# Glyceraldehyde-3-phosphate dehydrogenase 1, cytosolic (GAPC1) in Zea mays [P08735]

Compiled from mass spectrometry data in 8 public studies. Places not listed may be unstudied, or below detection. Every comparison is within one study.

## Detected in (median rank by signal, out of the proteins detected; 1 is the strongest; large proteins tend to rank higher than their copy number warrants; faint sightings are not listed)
  embryo — rank 15 of 1700 (1 study)
  callus — rank 16 of 1400 (1 study)
  root (Zea mays with Herbaspirillum seropedicae) — rank 63 of 1000 (1 study)
  root — rank 79 of 1000 (4 studies, 33 to 290)
  leaf (Zea mays with Bipolaris maydis) — rank 86 of 680 (1 study)
  leaf — rank 130 of 1400 (2 studies, 110 to 150)

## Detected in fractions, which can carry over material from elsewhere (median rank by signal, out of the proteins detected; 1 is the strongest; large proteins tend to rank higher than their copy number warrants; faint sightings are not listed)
  root, soluble fraction — rank 100 of 1100 (1 study)

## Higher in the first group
  callus induced from immature embryo (one month) vs immature embryo — callus induced in culture from immature zygotic embryos of maize Tuxpeño VS-535 vs immature zygotic embryos of maize Tuxpeño VS-535 — 1.6× (n=3)
  callus induced from mature embryo (one month) vs mature embryo — callus induced in culture from mature zygotic embryos of maize Tuxpeño VS-535 vs mature zygotic embryos of maize Tuxpeño VS-535 — 1.6× (n=3)